== PBX1 Pre-B-cell leukemia transcription factor 1 in Homo sapiens ==

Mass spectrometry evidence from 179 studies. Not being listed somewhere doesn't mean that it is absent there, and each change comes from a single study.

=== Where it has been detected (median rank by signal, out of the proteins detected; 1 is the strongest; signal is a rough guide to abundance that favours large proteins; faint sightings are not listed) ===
* iPSC-derived podocytes [no. 1000 of 3400 (1 study)]
* neural progenitor cells [no. 1600 of 7300 (3 studies, 1100 to 3500)]
* iPSC-derived astrocytes [no. 1500 of 6000 (2 studies, 810 to 2300)]
* teratoma [no. 1300 of 3400 (1 study)]
* endometrium [no. 1600 of 4000 (1 study)]
* Ewing sarcoma xenograft tumors (Homo sapiens with Mus musculus) [no. 1900 of 5600 (1 study)]
* iPSC-derived cardiomyocytes [no. 2100 of 6200 (5 studies, 1600 to 3800)]
* iPSC-derived dopaminergic neurons [no. 2500 of 8800 (1 study)]
* kidney organoids [no. 1700 of 3800 (2 studies, 1600 to 1700)]
* Ishikawa cells [no. 2300 of 6800 (1 study)]
* pluripotent stem cell-derived neurons [no. 1800 of 4100 (1 study)]
* ventricular zone [no. 1500 of 2600 (1 study)]
* SU-DIPGXIII cells [no. 1600 of 2600 (1 study)]
* neural stem cells [no. 3000 of 8400 (2 studies, 2800 to 3100)]
* embryoid bodies [no. 3200 of 9000 (1 study)]
* cerebral organoids [no. 2800 of 6800 (3 studies, 2100 to 3100)]
* brainstem organoids [no. 1900 of 3000 (1 study)]
* iPSC-derived cardiomyocyte differentiation culture [no. 2300 of 4400 (1 study)]
* cortical organoids [no. 2600 of 5400 (2 studies, 2400 to 2900)]
* stem cell-derived islets [no. 2500 of 4700 (1 study)]
* foreskin fibroblasts [no. 3600 of 9000 (1 study)]
* D283 Med cells [no. 3700 of 9600 (1 study)]
* tumor [no. 3000 of 6200 (1 study)]
* HAP1 cells [no. 3400 of 7800 (4 studies, 2400 to 4800)]
* breast tumor [no. 2700 of 4900 (1 study)]
* mesangial cells [no. 3200 of 6800 (1 study)]
* ovarian tumor [no. 3400 of 7300 (3 studies, 2900 to 4100)]
* HEK293T cells (Homo sapiens with Severe acute respiratory syndrome coronavirus 2) [no. 2900 of 5200 (1 study)]
* medulloblastoma [no. 3400 of 7200 (1 study)]
* choroid plexus organoids [no. 3200 of 6300 (1 study)]
* stem cell-derived cardiomyocyte aggregates [no. 2600 of 4000 (1 study)]
* iPSC-derived astrocytes (Homo sapiens with JC polyomavirus) [no. 3600 of 7600 (1 study)]
* adrenal gland [no. 3500 of 6900 (2 studies, 2600 to 4400)]
* dermal fibroblasts [no. 3200 of 5900 (3 studies, 2800 to 3900)]
* neuroblastoma cells [no. 2600 of 3800 (1 study)]
* cardiac organoids [no. 3500 of 6600 (1 study)]
* MCF10A cells [no. 3400 of 6300 (1 study)]
* embryonic stem cells [no. 3900 of 8100 (2 studies, 2900 to 4900)]
* iPSC-derived neurons [no. 3700 of 6900 (3 studies, 1600 to 4600)]
* 22Rv1 cells [no. 3200 of 5100 (1 study)]
* HEK293T cells [no. 3700 of 6700 (16 studies, middle half 2900 to 4300)]
* brain organoids (Homo sapiens with Oropouche virus) [no. 3300 of 5200 (1 study)]
* pancreatic duct-like organoids [no. 3300 of 5200 (2 studies, 2900 to 3700)]
* exocrine pancreas [no. 3800 of 6700 (1 study)]
* skin tumor [no. 3700 of 6500 (1 study)]
* exocrine pancreas parenchyma [no. 3600 of 5900 (1 study)]
* induced neurons [no. 4400 of 8700 (2 studies, 4100 to 4600)]
* iPSC-derived cortical neurons [no. 3200 of 4600 (1 study)]
* BJ-5ta cells [no. 3800 of 6400 (1 study)]
* lentoid bodies [no. 4400 of 8700 (1 study)]
* HEK293 cells [no. 4000 of 7100 (13 studies, middle half 3500 to 4700)]
* KURAMOCHI cells [no. 3400 of 5100 (1 study)]
* SK-BR-3 cells [no. 3600 of 5700 (2 studies, 3400 to 3800)]
* MCF-7 cells [no. 3900 of 6500 (2 studies, 3200 to 4500)]
* iPSC-derived midbrain dopaminergic neurons [no. 4000 of 6800 (2 studies, 3100 to 4900)]
* iPSC-derived cardiac cells [no. 4000 of 6800 (1 study)]
* cholangiocytes [no. 4200 of 7500 (1 study)]
* SK-N-BE(2) cells [no. 3700 of 5600 (1 study)]
* PSN1 cells [no. 4700 of 8900 (1 study)]
* pancreatic stroma [no. 3600 of 5300 (1 study)]
* trophectoderm-like cells [no. 4600 of 8600 (1 study)]
* HEL cells [no. 3700 of 5500 (1 study)]
* MRC-5 cells (Homo sapiens with Simian adenovirus Y25 with Severe acute respiratory syndrome coronavirus 2) [no. 3900 of 5900 (1 study)]
* OPM-2 cells [no. 4500 of 8100 (1 study)]
* SK-N-BE(2) cells (Homo sapiens with Human alphaherpesvirus 3) [no. 3800 of 5600 (1 study)]
* SEM cells [no. 4600 of 8100 (1 study)]
* MRC-5 cells [no. 4000 of 5900 (1 study)]
* A549 cells [no. 4700 of 7900 (5 studies, 4100 to 5000)]
* kidney [no. 4300 of 6400 (1 study)]
* Merkel cell carcinoma xenograft tumor (Homo sapiens with Mus musculus) [no. 5600 of 11000 (1 study)]
* SH-SY5Y cells [no. 4700 of 7500 (8 studies, middle half 3500 to 5500)]
* A549 cells (Homo sapiens with Simian adenovirus Y25 with Severe acute respiratory syndrome coronavirus 2) [no. 4300 of 6400 (1 study)]
* induced pluripotent stem cells [no. 4800 of 7900 (6 studies, 3100 to 5400)]
* mobilized peripheral blood CD34+ cells [no. 5000 of 8300 (1 study)]
* pericytes (Homo sapiens with Human immunodeficiency virus 1 with Severe acute respiratory syndrome coronavirus 2) [no. 4400 of 6500 (1 study)]
* iPSC-derived midbrain progenitor cells [no. 4500 of 6700 (1 study)]
* NCI-H660 cells [no. 5400 of 9500 (1 study)]
* NB1 cells [no. 5200 of 8300 (2 studies, 4100 to 6200)]
* MDA-MB-468 cells [no. 5900 of 11000 (1 study)]
* HFF-1 cells [no. 4900 of 7200 (2 studies, 3500 to 6200)]
* iPSC-derived neural cells [no. 5200 of 8300 (1 study)]
* BT-474 cells [no. 5100 of 7700 (2 studies, 3600 to 6500)]
* iPSC-derived retinal pigment epithelium [no. 5000 of 7600 (1 study)]
* pancreatic tumor [no. 5100 of 7600 (1 study)]
* Huh7 cells [no. 5900 of 10000 (2 studies, 5200 to 6600)]
* BT-20 cells [no. 5200 of 8100 (1 study)]
* prostate cancer organoids [no. 4900 of 7100 (1 study)]
* RD cells [no. 5200 of 7700 (2 studies, 3500 to 6800)]
* KCNR cells [no. 5600 of 8700 (1 study)]
* HEK293 Flp-In cells [no. 5600 of 8400 (1 study)]
* Flp-In T-REx 293 cells [no. 5600 of 8300 (1 study)]
* prostate cancer cells [no. 6600 of 9600 (1 study)]
* 1321N1 cells [no. 7200 of 11000 (1 study)]

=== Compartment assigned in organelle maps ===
* nucleus [NCI-H1568 cells, NCI-H1975 cells, NCI-H2009 cells, NCI-H727 cells, HEK293 cells, SGBS preadipocytes, iNeurons]
* nucleosol [HCC827 cells, MCF7 cells, NCI-H322 cells]

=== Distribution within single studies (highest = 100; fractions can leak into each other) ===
* autonomic ganglia cancer cell lines 100, soft tissue cancer cell lines 21, bone cancer cell lines 20, ovary cancer cell lines 16, down to pleura cancer cell lines 6
* RCH-ACV cells 100, COG-LL-319h cells 97, COG-LL-402h cells 93, 697 cells 79, down to Jurkat cells 2
* HEK293T cells 100, SK-N-AS cells 87, CAL-33 cells 44, Jurkat cells 32
* fractions of neural stem cells: nucleus 100, whole 31, cytosol 17

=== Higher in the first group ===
* human A375 melanoma cells; vemurafenib (24 h) vs untreated: 2.3-fold (n=3)
* 10-week cortical organoids differentiated from human induced pluripotent stem cells vs human induced pluripotent stem cells (UCLiOO017-A-1 line); cortical organoids (IDMA medium) vs undifferentiated iPSCs: 3.6-fold (n=3)
* 10-week cortical organoids differentiated from human induced pluripotent stem cells vs human induced pluripotent stem cells (UCLiOO017-A-1 line); cortical organoids (BrainPhys medium) vs undifferentiated iPSCs: 1.9-fold (n=3)
* human neural stem cells differentiated in culture for 14 days vs human neural stem cells in culture; 14 days of differentiation (PBS) vs undifferentiated: 1.6-fold (n=3)
* embryoid bodies differentiated from human HS980 embryonic stem cells vs human HS980 embryonic stem cells; embryoid body differentiation vs undifferentiated stem cells: 1.6-fold (n=3)
* human HFFF-TERT fibroblasts; MG132 (from 2 h after infection) vs no MG132, in vaccinia virus infection at 12 h: 1.4-fold (n=3)
* proliferative early-passage human IMR90 lung fibroblasts; DMAG-17 (3 days) vs untreated: 2-fold (n=3)
* proliferative early-passage human IMR90 lung fibroblasts; serum starvation (0.01% FBS, 1 day) vs complete medium: 1.6-fold (n=3)
* human hiPSC-derived Ngn2-induced neurons vs human hiPSCs; Ngn2-induced neurons (18 days) vs hiPSCs: 3.5-fold (n=2)
* H9 human embryonic stem cells differentiating into induced neurons by NGN2 induction; day 6 vs day 0 of neuronal differentiation: 1.4-fold (n=2)
* human iPSC-derived cells carrying doxycycline-inducible NGN2, cultured feeder-free; day 7 of neuronal induction vs undifferentiated iPSCs: 1.6-fold (n=3)
* human iPSC-derived cells carrying doxycycline-inducible NGN2, cultured feeder-free; day 14 of neuronal induction vs undifferentiated iPSCs: 1.7-fold (n=3)
* human induced pluripotent stem cells differentiated into keratinocytes in culture; day 17 of differentiation vs day 0: 3.2-fold (n=5)
* kidney organoids differentiated from human induced pluripotent stem cells; day 34 vs day 22 of differentiation: 2-fold (n=3)
* early-stage non-small cell lung cancer tumours; large cell neuroendocrine carcinoma vs adenocarcinoma: 1.5-fold (n=10)
* human ReNcell neural stem cells differentiated into neurons; day 3 vs day 0 of neuronal induction, 2D culture: 1.7-fold (n=2)
* human ReNcell neural stem cells differentiated into neurons; day 8 vs day 0 of neuronal induction, 2D culture: 1.3-fold (n=2)
* human SH-SY5Y neuroblastoma cells; differentiated vs undifferentiated, wild type: 2.5-fold (n=3)
* human SH-SY5Y neuroblastoma cells; retinoic acid in 3% FBS for 6 days vs undifferentiated: 1.6-fold (n=3)
* human SH-SY5Y neuroblastoma cells; differentiation for 10 days vs undifferentiated, wild type: 1.6-fold (n=3)

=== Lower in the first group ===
* human A375 melanoma cells; riboflavin-deficient vs 1 µM riboflavin medium, 144 h: quantified only in riboflavin 144 h (n=5)
* human A549 lung adenocarcinoma cells; bleomycin (60 ug/mL, 72 h) vs DMSO control: 1.9-fold (n=5)
* human A549-ACE2 cells; SARS-CoV-2 infection (24 h) vs mock: 1.6-fold (n=4)
* human A549-ACE2 cells; tubercidin vs DMSO, SARS-CoV infected: quantified only in SARS-CoV DMSO (n=4)
* human A549-ACE2 cells; SARS-CoV-2 infection (24 h) vs uninfected: 1.4-fold (n=2)
* human ASC/TERT1 adipose-derived mesenchymal stem cells carrying an empty vector; osteogenic induction for 14 days vs growth medium (day 0), mock control cells: 2.5-fold (n=3)
* chromatin fraction of human BLaER1 cells; 24 h after induction vs uninduced, both DMSO vehicle: 2-fold (n=3)
* human BT474 breast cancer cells; 20 µM E2 vs untreated: 1.5-fold (n=4)
* human HEK293 cells; ATP5F1B knockout vs wild type: 1.5-fold (n=3)
* human HEK293 wild-type cells; hypoxia (1% O2, 1 week) vs normoxia (21% O2): 1.7-fold (n=3)
* human HEK293T cells; MLN4924 vs DMSO in complete medium: 1.6-fold (n=4)
* human HEK293T cells; MLN4924 vs DMSO in cysteine-free medium: 1.7-fold (n=4)
* human HFF-1 foreskin fibroblasts; HCMV infection (48 h) vs mock, in wild-type cells: 2.4-fold (n=4)
* human HFF-1 foreskin fibroblasts; HCMV infection (72 h) vs mock, in wild-type cells: 3.3-fold (n=4)
* human HFF-1 foreskin fibroblasts; HCMV infection (48 h) vs mock, in ZAP knockout cells: 1.6-fold (n=4)
* human HFF-1 foreskin fibroblasts; HCMV infection (72 h) vs mock, in ZAP knockout cells: 2.2-fold (n=4)
* NP-40-insoluble fraction of human IMR90 lung fibroblasts; replicative senescent vs proliferative, both ATP-supplemented: 1.5-fold (n=4)
* proliferative early-passage human IMR90 lung fibroblasts; Inflachromene (5 days) vs untreated: 1.9-fold (n=3)
* human IMR90 lung fibroblasts; replicative senescence vs proliferative: 1.5-fold (n=4)
* induced hepatocytes differentiated from human iPSCs in culture vs human induced pluripotent stem cells; induced hepatocytes vs iPSCs, both control: 2.5-fold (n=5)
* human KOLF2.1J iPSCs differentiated into neurons in culture; day 14 of neuronal differentiation vs undifferentiated iPSCs: 1.8-fold (n=5)
* human KOLF2.1J iPSCs differentiated into neurons in culture; day 21 of neuronal differentiation vs undifferentiated iPSCs: 1.6-fold (n=5)
* human KOLF2.1J iPSCs differentiated into neurons in culture; day 28 of neuronal differentiation vs undifferentiated iPSCs: 1.6-fold (n=5)
* human NGN3-inducible iPSC-derived neurons (NGN3m line) differentiated in culture; day 3 vs day 0 of doxycycline-induced NGN3 differentiation: quantified only in Day 0 (n=3)
* human NGN3-inducible iPSC-derived neurons (NGN3m line) differentiated in culture; day 5 vs day 0 of doxycycline-induced NGN3 differentiation: quantified only in Day 0 (n=3)
* human Ff-I01 iPSCs differentiated into hepatocyte-like cells in 2D culture; day 4 of differentiation vs day 0 iPSCs: 1.7-fold (n=2)
* human Ff-I01 iPSCs differentiated into hepatocyte-like cells in 2D culture; day 7 of differentiation vs day 0 iPSCs: 1.6-fold (n=3)
* human MCF7 breast cancer cells; tamoxifen-resistant (TAMR) vs parental, both serum-starved and unstimulated: 2.5-fold (n=3)
* human NCI-H1944 lung adenocarcinoma cells; IFN-γ (48 h) vs no IFN-γ, both with PTP4A1 siRNA: 1.3-fold (n=3)
* pancreatic cells differentiated in vitro from human embryonic stem cell line HUES8; day 59 duct-like organoids vs day 13 pancreatic progenitors: 1.8-fold (n=3)
* human PC3 prostate cancer cells vs human RWPE-1 benign prostate epithelial cells; PC3 prostate cancer cells vs benign RWPE-1 cells, both in MEM: 2.1-fold (n=3)
* in vitro differentiated human SGBS adipocytes; 10 µM TBBPA vs DMSO (8 days): 2-fold (n=4)
* human SKBR3 cells; 10-fold excess cysteine vs complete medium (24 h): 2.2-fold (n=3)
* human SK-N-BE2 neuroblastoma cells; VZV infection (22 h) vs uninfected: 1.5-fold (n=4)
* human SW1222 colorectal cancer cells; acidic pH 6.4 vs pH 7.4, both in hypoxia: 2-fold (n=3)
* human U251 glioblastoma cells under continuous temozolomide treatment; temozolomide for 21 days vs untreated: 2.1-fold (n=5)
* human U2OS cells; EL133 vs DMSO: 1.8-fold (n=4)
* human WI-38 fibroblast cells; aging vs control: 2.4-fold

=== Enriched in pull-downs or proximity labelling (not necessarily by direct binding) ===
* streptavidin pull-downs of biotinylated proteins from human A375 melanoma cells expressing TurboID-HMGB2 vs streptavidin pull-downs of biotinylated proteins from human A375 melanoma cells expressing nuclear-localized TurboID; TurboID-HMGB2 pull-down vs nuclear-localized TurboID control: 3-fold (n=3)
* biotinylated DNA pull-downs from nuclear extracts of human glioblastoma stem cells; IQGAP3 promoter region 1 DNA pull-down vs control pull-down: 19-fold (n=2)
* biotinylated DNA pull-downs from nuclear extracts of human glioblastoma stem cells; IQGAP3 promoter region 2 DNA pull-down vs control pull-down: 10-fold (n=2)
* anti-TBX5 pull-downs from nuclear extracts of human iPSC-derived cardiac progenitors; anti-TBX5 pull-down vs control: quantified only in TBX5 (n=3)

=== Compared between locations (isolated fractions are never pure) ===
* Homo sapiens cultured cells; nucleus vs cytoplasm in mock-infected cells: 17-fold higher (n=4)
* Homo sapiens HEK293F cells; nuclear fraction vs cytoplasmic fraction: 8-fold higher (n=4)
* human neural stem cells; nucleus vs whole cell input: 3.1-fold higher (n=4)
* human neural stem cells; nucleus vs cytosol: 5.2-fold higher (n=4)